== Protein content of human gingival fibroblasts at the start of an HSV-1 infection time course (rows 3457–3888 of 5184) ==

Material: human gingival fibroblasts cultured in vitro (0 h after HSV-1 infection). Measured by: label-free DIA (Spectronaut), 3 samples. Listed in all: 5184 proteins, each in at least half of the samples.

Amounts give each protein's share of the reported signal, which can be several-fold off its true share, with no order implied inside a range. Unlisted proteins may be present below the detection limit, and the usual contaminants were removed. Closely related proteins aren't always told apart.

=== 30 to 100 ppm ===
id,protein_name
A0A669KAX9,Ribosomal_L2_C domain-containing protein
A8JZZ8,Mitochondrial chaperone BCS1
A8K3Z5,Nucleoporin NUP53
A8K6L3,FERM domain-containing protein 8
A8K6X9,RNA polymerase-associated protein CTR9 homolog
A8K769,Secretory carrier-associated membrane protein
A8K946,mRNA cap guanine-N7 methyltransferase
A8K9G4,Protein FAN
A8K9X0,Protein YIPF
A8KAM5,Secreted frizzled-related protein 1
AARS2,"Alanine--tRNA ligase, mitochondrial"
AGO2,Protein argonaute-2
AKT2,RAC-beta serine/threonine-protein kinase
ANAPC4,Anaphase-promoting complex subunit 4
APOA1BP,NAD(P)H-hydrate epimerase
ARFGEF1,Brefeldin A-inhibited guanine nucleotide-exchange protein 1
ARGLU1,Arginine and glutamate-rich protein 1
ARHGEF6,ARHGEF6
ARMC10,Armadillo repeat containing 10
ASF1A,Histone chaperone ASF1A
ATAD1,Outer mitochondrial transmembrane helix translocase
ATP13A3,Polyamine-transporting ATPase 13A3
AVL9,Late secretory pathway protein AVL9 homolog
AXL,Tyrosine-protein kinase receptor UFO
B2R6K2,F-box/LRR-repeat protein 20
B2R7B1,Glycerophosphodiester phosphodiesterase 1
B2R7Q6,"cDNA, FLJ93558, Homo sapiens DORA reverse strand protein 1 (DREV1), mRNA"
B3KM49,"cDNA FLJ10296 fis, clone NT2RM1001044, highly similar to Homo sapiens HSPC031 mRNA"
B3KP31,Sedoheptulokinase
B3KS62,"cDNA FLJ35573 fis, clone SPLEN2005927, highly similar to Tripartite motif-containing protein 4"
B3KSG7,Voltage-dependent calcium channel protein TPC1
B3KSH8,Inositol polyphosphate 1-phosphatase
B3KWN0,"cDNA FLJ43389 fis, clone OCBBF2007068, highly similar to Ankyrin repeat domain-containing protein 52"
B4DFV7,Telomere length regulation protein TEL2 homolog
B4DH12,Protein-ribulosamine 3-kinase
B4DJ53,Dynamin-2
B4DMK6,RNA polymerase II subunit A C-terminal domain phosphatase SSU72
B4DZF1,"cDNA FLJ56541, highly similar to Ubiquilin-2"
B4E240,UBX domain-containing protein 4
B4E3Q9,Vinculin
B7Z6D1,DNA-directed RNA polymerase II subunit RPB3
BAG5,BAG family molecular chaperone regulator 5
CA5B,"Carbonic anhydrase 5B, mitochondrial"
CHSY1,Chondroitin sulfate synthase 1
CHTOP,Chromatin target of PRMT1 protein
CLCN3,H(+)/Cl(-) exchange transporter 3
CMAS,N-acylneuraminate cytidylyltransferase
COG2,Conserved oligomeric Golgi complex subunit 2
COL4A2,Collagen alpha-2(IV) chain
COL8A1,Collagen alpha-1(VIII) chain
CPT2,"Carnitine O-palmitoyltransferase 2, mitochondrial"
CRBN,Protein cereblon
CRELD2,Protein disulfide isomerase CRELD2
CRISPLD2,Cysteine rich secretory protein LCCL domain containing 2
CTIF,CBP80/20-dependent translation initiation factor
DCTPP1,dCTP pyrophosphatase 1
DDX56,RNA helicase
DIMT1,rRNA adenine N(6)-methyltransferase
DNAJC2,DnaJ homolog subfamily C member 2
DOCK10,Dedicator of cytokinesis 10
DPYD,Dihydropyrimidine dehydrogenase [NADP(+)]
ELP2,Elongator complex protein 2
ENPP4,Bis(5'-adenosyl)-triphosphatase ENPP4
EPHB2,Receptor protein-tyrosine kinase
ERI3,ERI1 exoribonuclease 3
FAM136A,Protein FAM136A
FAM91A1,Protein FAM91A1
FBXO30,F-box only protein 30
FGD4,"FYVE, RhoGEF and PH domain containing 4"
FOXRED1,FAD-dependent oxidoreductase domain-containing protein 1
GGACT,Gamma-glutamylaminecyclotransferase
GOLPH3L,Golgi phosphoprotein 3-like
GON7,EKC/KEOPS complex subunit GON7
HECTD3,E3 ubiquitin-protein ligase HECTD3
HSP90AB2P,Putative heat shock protein HSP 90-beta 2
HTATSF1,17S U2 SnRNP complex component HTATSF1
I6NLS4,Phosphodiesterase
IFI35,Interferon-induced 35 kDa protein
IL6,Interleukin-6
ITFG1,T-cell immunomodulatory protein
JPT1,Jupiter microtubule associated homolog 1
KCNMA1,Calcium-activated potassium channel subunit alpha-1
KEAP1,Kelch-like ECH-associated protein 1
KIAA0415,KIAA0415 gene product
KLC4,Kinesin light chain 4
KNTC1,Kinetochore-associated protein 1
LAS1L,Ribosomal biogenesis protein LAS1L
LCP1,Plastin-2
LSM14B,LSM family member 14B
M6PR,Cation-dependent mannose-6-phosphate receptor
MAK16,Protein MAK16 homolog
MCMBP,Mini-chromosome maintenance complex-binding protein
MECR,Mitochondrial trans-2-enoyl-CoA reductase
METTL26,Methyltransferase-like 26
MRM3,Mitochondrial rRNA methyltransferase 3
MRPL16,Large ribosomal subunit protein uL16m
MRPL20,Large ribosomal subunit protein bL20m
MRPS25,Small ribosomal subunit protein mS25
MRPS31,Small ribosomal subunit protein mS31
MSRB2,"Methionine-R-sulfoxide reductase B2, mitochondrial"
MYCBP2,RCR-type E3 ubiquitin transferase
NAT14,Probable N-acetyltransferase 14
NBN,Nibrin
NDUFAF4,NADH dehydrogenase [ubiquinone] 1 alpha subcomplex assembly factor 4
NFKBIB,NFKB inhibitor beta
NIFK,MKI67 FHA domain-interacting nucleolar phosphoprotein
NOP16,Nucleolar protein 16
NUCKS1,Nuclear ubiquitous casein and cyclin-dependent kinase substrate 1
NXF1,Nuclear RNA export factor 1
ODR4,Protein odr-4 homolog
PCBP3,Poly(rC) binding protein 3
PDE4DIP,Phosphodiesterase 4D interacting protein
PIP4K2B,Phosphatidylinositol 5-phosphate 4-kinase type-2 beta
POGLUT1,Protein O-glucosyltransferase 1
POLR1D,DNA-directed RNA polymerases I and III subunit RPAC2
PPIP5K2,Inositol hexakisphosphate and diphosphoinositol-pentakisphosphate kinase
PPP1R2,Protein phosphatase inhibitor 2
PPP1R9B,Neurabin-2
PPP6R3,Protein phosphatase 6 regulatory subunit 3
PRTFDC1,Phosphoribosyltransferase domain-containing protein 1
PTRH1,Peptidyl-tRNA hydrolase
PYCR2,Pyrroline-5-carboxylate reductase 2
Q53EN0,Zinc finger protein 330
RAB27B,Ras-related protein Rab-27B
RAB2B,Ras-related protein Rab-2B
RAB31,Ras-related protein Rab-31
RACGAP1,Rac GTPase-activating protein 1
RANBP9,Ran-binding protein 9
RGN,Regucalcin
RNF214,RING finger protein 214
RNF5,RING-type E3 ubiquitin transferase
RRM2B,Ribonucleoside-diphosphate reductase subunit M2 B
SARM1,NAD(+) hydrolase SARM1
SBF1,SET binding factor 1
SCFD2,Sec1 family domain-containing protein 2
SLC38A10,Solute carrier family 38 member 10
SMARCA4,SWI/SNF related BAF chromatin remodeling complex subunit ATPase 4
SMCHD1,Structural maintenance of chromosomes flexible hinge domain-containing protein 1
SMDT1,"Essential MCU regulator, mitochondrial"
SMG8,Nonsense-mediated mRNA decay factor SMG8
SNX33,Sorting nexin-33
TANC1,Protein TANC1
TARS2,"Threonine--tRNA ligase, mitochondrial"
TBC1D10A,"TBC1 domain family, member 10A"
TBC1D22A,TBC1 domain family member 22A
TCF25,Ribosome quality control complex subunit TCF25
TGFBRAP1,Transforming growth factor-beta receptor-associated protein 1
TIMP3,Metalloproteinase inhibitor 3
TMEM201,Transmembrane protein 201
TNFAIP3,Ubiquitinyl hydrolase 1
TOR4A,Torsin-4A
TRA2A,Transformer-2 protein homolog alpha
TRAPPC9,Trafficking protein particle complex subunit 9
TRUB1,Pseudouridylate synthase TRUB1
UBE2Q1,E2 ubiquitin-conjugating enzyme
UBTD1,Ubiquitin domain-containing protein 1
UBXN7,UBX domain-containing protein 7
UGGT2,UDP-glucose:glycoprotein glucosyltransferase 2
VPS26C,VPS26 endosomal protein sorting factor C
VRK1,non-specific serine/threonine protein kinase
WDR12,Ribosome biogenesis protein WDR12
WDR13,WD repeat-containing protein 13
WDR82,WD repeat-containing protein 82
WIPF2,WAS/WASL-interacting protein family member 2
XPO4,Exportin-4
ZADH2,15-oxoprostaglandin 13-reductase
ZFYVE1,Zinc finger FYVE domain-containing protein 1

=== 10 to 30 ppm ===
gene_or_accession,name
A0A087WV05,c-Myc-binding protein
A0A384MR25,Epididymis secretory sperm binding protein
A0A384MTZ4,Cytochrome c oxidase assembly factor 7
A6NGH2,Sodium/potassium-transporting ATPase subunit beta
A8K0C2,Multivesicular body subunit 12A
A8K0P2,Inorganic diphosphatase
A8K1R1,Receptor expression-enhancing protein
A8K2A8,Importin-13
A8K2S7,Ubiquitin-associated domain-containing protein 2
A8K379,Tyrosine-protein kinase
A8K4T8,Condensin complex subunit 2
A8K5C5,Protein PALS1
A8K6T5,Set1/Ash2 histone methyltransferase complex subunit ASH2
A8K800,Ribosome production factor 2 homolog
A8K813,Prolactin regulatory element-binding protein
A8K8A4,Copine-2
A8K8W4,DnaJ homolog subfamily C member 16
A8K9V0,Phospholipid scramblase
A8KA33,"cDNA FLJ76690, highly similar to Homo sapiens neuronal protein isoform a mRNA"
A8KA74,cDNA FLJ76065
AACS,Acetoacetyl-CoA synthetase
AARSD1,Alanyl-tRNA editing protein Aarsd1
AASDHPPT,L-aminoadipate-semialdehyde dehydrogenase-phosphopantetheinyl transferase
ABI3BP,Target of Nesh-SH3
ACOX2,Peroxisomal acyl-coenzyme A oxidase 2
ACSF3,"Malonate--CoA ligase ACSF3, mitochondrial"
ACSS3,Propionate--CoA ligase
AGA,N(4)-(beta-N-acetylglucosaminyl)-L-asparaginase
AGPAT3,1-acyl-sn-glycerol-3-phosphate acyltransferase gamma
AHCTF1,Protein ELYS
AHCYL1,S-adenosylhomocysteine hydrolase-like protein 1
ANKLE2,Ankyrin repeat and LEM domain-containing protein 2
ARHGAP10,Rho GTPase-activating protein 10
ARMC1,Armadillo repeat-containing protein 1
ASCC2,Activating signal cointegrator 1 complex subunit 2
ATN1,Atrophin-1
AUH,"Methylglutaconyl-CoA hydratase, mitochondrial"
B2R4C9,"cDNA, FLJ92044, highly similar to Homo sapiens death-associated protein (DAP), mRNA"
B2R6V9,Coagulation factor XIII A chain
B2R856,Acyl-coenzyme A oxidase
B2R9J4,Large ribosomal subunit protein uL23m
B2RAF3,"cDNA, FLJ94877, highly similar to Homo sapiens placental protein 6 (PL6), mRNA"
B2RAP9,Interleukin-1 receptor-associated kinase 4
B2RCT7,"Solute carrier family 2, facilitated glucose transporter member 10"
B2RDR4,Testin
B3KM74,Metaxin-2
B3KNJ3,non-specific serine/threonine protein kinase
B3KQQ7,"Beta-1,4-glucuronyltransferase 1"
B3KSJ3,"cDNA FLJ36409 fis, clone THYMU2010448, highly similar to Regulator of nonsense transcripts 3B"
B3KT11,60S ribosomal export protein NMD3
B3KTL6,CCR4-NOT transcription complex subunit 2
B3KTN5,LanC-like protein 2
B3KU05,Trafficking protein particle complex subunit 11
B3KW64,"Homogentisate 1,2-dioxygenase"
B3KX82,RING-type E3 ubiquitin transferase
B4DED6,RNA helicase
B4DEK8,Tetraspanin
B4DI69,Dickkopf-related protein 3
B4DL80,Cell division cycle protein 27 homolog
B4DLQ0,"cDNA FLJ50985, highly similar to Segment polarity protein dishevelled homologDVL-2"
B4DNN0,"cDNA FLJ51719, highly similar to Zinc transporter ZIP1"
B4DPS7,Hermansky-Pudlak syndrome 3 protein homolog
B4DPV7,Cysteine--tRNA ligase
B4DQ56,Syndecan
B4DZQ5,Serine/threonine-protein kinase PRP4 homolog
B4E2I9,Semaphorin-3C
BAK1,Bcl-2 homologous antagonist/killer
BAZ1B,Tyrosine-protein kinase BAZ1B
BECN1,Beclin-1
BORCS7,BLOC-1-related complex subunit 7
C1GALT1C1,C1GALT1-specific chaperone 1
C1orf122,Uncharacterized protein C1orf122
C1R,Complement subcomponent C1r
CALHM2,Calcium homeostasis modulator protein 2
CAMK1,calcium/calmodulin-dependent protein kinase
CASP7,Caspase-7
CASTOR2,Cytosolic arginine sensor for mTORC1 subunit 2
CBL,E3 ubiquitin-protein ligase CBL
CBX1,Chromobox 1
CCDC25,Coiled-coil domain-containing protein 25
CCND1,G1/S-specific cyclin-D1
CD58,"CD58 antigen, (Lymphocyte function-associated antigen 3), isoform CRA_c"
CDC123,Translation initiation factor eIF2 assembly protein
CDC42BPA,Non-specific serine/threonine protein kinase
CDC42EP3,CDC42 effector protein 3
CDC42EP5,Cdc42 effector protein 5
CDK6,Cyclin-dependent kinase 6
CDKN2AIPNL,CDKN2AIP N-terminal-like protein
CELF2,CUGBP Elav-like family member 2
CEMIP2,Cell surface hyaluronidase CEMIP2
CHERP,Calcium homeostasis endoplasmic reticulum protein
CLPB,Mitochondrial disaggregase
CNOT10,CCR4-NOT transcription complex subunit 10
CNTN1,Contactin-1
COMMD4,COMM domain containing 4
CPQ,Carboxypeptidase Q
CRYL1,L-gulonate 3-dehydrogenase
CYGB,Cytoglobin
DCAF7,DDB1- and CUL4-associated factor 7
DERL2,Derlin-2
DNAJB12,DnaJ homolog subfamily B member 12
DNAJC5,DnaJ homolog subfamily C member 5
DUS4L-BCAP29,tRNA-dihydrouridine(20a/20b) synthase [NAD(P)+]-like
EGLN1,Egl nine homolog 1
EHBP1,"EH domain binding protein 1, isoform CRA_a"
EMC10,ER membrane protein complex subunit 10
ENSA,Alpha-endosulfine
FABP1,"Fatty acid-binding protein, liver"
FADS1,Acyl-CoA (8-3)-desaturase
FAM168A,Protein FAM168A
FAM180A,Protein FAM180A
FXN,"Frataxin, mitochondrial"
GATAD2B,GATA zinc finger domain containing 2B
GCSH,Glycine cleavage system protein H
GEM,GTP-binding protein GEM
GEMIN7,Gem-associated protein 7
GGPS1,Geranylgeranyl pyrophosphate synthase
GLMP,Glycosylated lysosomal membrane protein
GNG2,Guanine nucleotide-binding protein G(I)/G(S)/G(O) subunit gamma-2
GNPAT,Dihydroxyacetone phosphate acyltransferase
GORAB,RAB6-interacting golgin
GPKOW,G-patch domain and KOW motifs-containing protein
GTF2B,Transcription initiation factor IIB
GTF2H2C,GTF2H2C protein
GUSB,Beta-glucuronidase
HDDC2,5'-deoxynucleotidase HDDC2
HEATR3,HEAT repeat-containing protein 3
HEATR5A,HEAT repeat-containing protein 5A
HERC6,Probable E3 ubiquitin-protein ligase HERC6
HGSNAT,Heparan-alpha-glucosaminide N-acetyltransferase
HIF1AN,Hypoxia-inducible factor 1-alpha inhibitor
HLA-B,"HLA class I histocompatibility antigen, B alpha chain"
HLA-E,"HLA class I histocompatibility antigen, alpha chain E"
HMBS,Hydroxymethylbilane synthase
I7GPQ7,RNA polymerase-associated protein RTF1 homolog
IBA57,"Iron-sulfur cluster assembly factor IBA57, mitochondrial"
IGSF8,Immunoglobulin superfamily member 8
ILKAP,Integrin-linked kinase-associated serine/threonine phosphatase 2C
IPO11,Importin-11
IRF2BPL,Probable E3 ubiquitin-protein ligase IRF2BPL
ITGBL1,Integrin beta-like protein 1
ITPRIP,"Inositol 1,4,5-trisphosphate receptor-interacting protein"
KCT2,Keratinocyte-associated transmembrane protein 2
KLHL22,Kelch like family member 22
LDAH,Lipid droplet-associated hydrolase
LIG1,DNA ligase
LLPH,Protein LLP homolog
LOC392742,Similar to Piccolo protein (Aczonin)
LPCAT1,Lysophosphatidylcholine acyltransferase 1
LRRC41,Leucine rich repeat containing 41
LTN1,E3 ubiquitin-protein ligase listerin
MBD2,Methyl-CpG-binding domain protein 2
MBLAC2,Acyl-coenzyme A thioesterase MBLAC2
METTL3,N(6)-adenosine-methyltransferase catalytic subunit METTL3
MMAA,Metabolism of cobalamin associated A
MPDZ,Multiple PDZ domain protein
MRPL34,"39S ribosomal protein L34, mitochondrial"
MRPS21,Small ribosomal subunit protein bS21m
MRPS26,Small ribosomal subunit protein mS26
MSH2,DNA mismatch repair protein
MSMO1,Methylsterol monooxygenase 1
MTA1,Metastasis associated 1
MTMR1,"Phosphatidylinositol-3,5-bisphosphate 3-phosphatase"
MYD88,Myeloid differentiation primary response protein MyD88
NDUFA3,NADH dehydrogenase [ubiquinone] 1 alpha subcomplex subunit 3
NEGR1,Neuronal growth regulator 1
NF1,Neurofibromin
NR3C1,Glucocorticoid receptor
NRBF2,Nuclear receptor-binding factor 2
NSA2,NSA2 ribosome biogenesis factor
NUP210L,Nuclear pore membrane glycoprotein 210-like
OTUD4,OTU domain-containing protein 4
PDS5A,Sister chromatid cohesion protein PDS5 homolog A
PEX14,Peroxisomal membrane protein PEX14
PHAF1,Phagosome assembly factor 1
PHLDA2,Pleckstrin homology-like domain family A member 2
PIGG,GPI ethanolamine phosphate transferase 2
PIGO,"GPI ethanolamine phosphate transferase 3, catalytic subunit"
PITPNC1,Cytoplasmic phosphatidylinositol transfer protein 1
PKP4,Uncharacterized protein PKP4
PLCD3,"1-phosphatidylinositol 4,5-bisphosphate phosphodiesterase delta-3"
PLSCR1,Phospholipid scramblase
POLR2H,"DNA-directed RNA polymerases I, II, and III subunit RPABC3"
POP4,Ribonuclease P protein subunit p29
PPP1R21,Protein phosphatase 1 regulatory subunit 21
PRKD1,Serine/threonine-protein kinase D1
PRPSAP1,Phosphoribosyl pyrophosphate synthase-associated protein 1
PRXL2B,Prostamide/prostaglandin F synthase
PSMB10,Proteasome subunit beta type-10
PTDSS2,Phosphatidylserine synthase 2
PTPN9,Tyrosine-protein phosphatase non-receptor type 9
PTRH2,Aminoacyl-tRNA hydrolase
PXDC1,PX domain-containing protein 1
Q53EN2,COMM domain-containing protein 1
Q53GJ1,RNA helicase
Q53HH3,General transcription factor IIH subunit 4
Q8NBV9,Scinderin
QSOX2,Sulfhydryl oxidase 2
RAB43,Ras-related protein Rab-43
RALGPS2,Ras-specific guanine nucleotide-releasing factor RalGPS2
RANBP3,Ran-binding protein 3
RBM10,RNA-binding protein 10
RBM12B,RNA-binding protein 12B
RBM26,RNA-binding protein 26
RBPJ,Recombining binding protein suppressor of hairless
RIGI,Antiviral innate immune response receptor RIG-I
RILPL1,RILP-like protein 1
RIPK2,Receptor-interacting serine/threonine-protein kinase 2
RNF31,E3 ubiquitin-protein ligase RNF31
RPAP3,RNA polymerase II-associated protein 3
RRP1B,Ribosomal RNA processing protein 1 homolog B
RTL8C,Retrotransposon Gag-like protein 8C
SARS2,Serine--tRNA ligase
SDAD1,Protein SDA1 homolog
SHOC2,Leucine-rich repeat protein SHOC-2
SIRT5,"NAD-dependent protein deacylase sirtuin-5, mitochondrial"
SLC16A2,Monocarboxylate transporter 8
SLC25A46,Mitochondrial outer membrane protein SLC25A46
SLC35F6,Solute carrier family 35 member F6
SLC7A5,Large neutral amino acids transporter small subunit 1
SLIT2,Slit homolog 2 protein
SMAP2,Small ArfGAP2
SNF8,Vacuolar-sorting protein SNF8
SNRPC,U1 small nuclear ribonucleoprotein C
SPPL2A,Signal peptide peptidase-like 2A
SRGAP2,SLIT-ROBO Rho GTPase-activating protein 1
SRXN1,Sulfiredoxin-1
STX2,Syntaxin 2
SUMF1,Formylglycine-generating enzyme
SYNJ1,Phosphoinositide 5-phosphatase
TENC1,Tensin-2
THUMPD3,tRNA (guanine(6)-N(2))-methyltransferase THUMP3
TIMM8B,Mitochondrial import inner membrane translocase subunit Tim8 B
TK1,Thymidine kinase
TMEM223,Transmembrane protein 223
TMEM237,Transmembrane protein 237
TMEM245,Transmembrane protein 245
TMEM87B,Transmembrane protein 87B
TNFAIP2,Tumor necrosis factor alpha-induced protein 2
TOMM6,Mitochondrial import receptor subunit TOM6 homolog
TPST1,Protein-tyrosine sulfotransferase 1
TRMT2A,tRNA (uracil(54)-C(5))-methyltransferase
TSC22D4,TSC22 domain family protein 4
TSPYL5,Testis-specific Y-encoded-like protein 5
TTC9C,Tetratricopeptide repeat protein 9C
UACA,Uveal autoantigen with coiled-coil domains and ankyrin repeats
UBAP2,Ubiquitin associated protein 2
UBE2L6,Ubiquitin/ISG15-conjugating enzyme E2 L6
UBE2R2,Ubiquitin-conjugating enzyme E2 R2
UBR5,E3 ubiquitin-protein ligase UBR5
UPF2,Regulator of nonsense transcripts 2
URI1,Unconventional prefoldin RPB5 interactor 1
USP34,Ubiquitin carboxyl-terminal hydrolase
VCPIP1,Deubiquitinating protein VCPIP1
VHL,von Hippel-Lindau disease tumor suppressor
VPS37A,Vacuolar protein sorting-associated protein 37A
VPS53,Vacuolar protein sorting-associated protein 53 homolog
WDR43,WD repeat-containing protein 43
WDR45,WD repeat domain phosphoinositide-interacting protein 4
WDR55,WD repeat-containing protein 55
YTHDC2,3'-5' RNA helicase YTHDC2
ZBTB7A,Zinc finger and BTB domain-containing protein 7A
ZC3H14,Zinc finger CCCH domain-containing protein 14
ZC3H7A,Zinc finger CCCH-type containing 7A
ZZEF1,Zinc finger ZZ-type and EF-hand domain-containing protein 1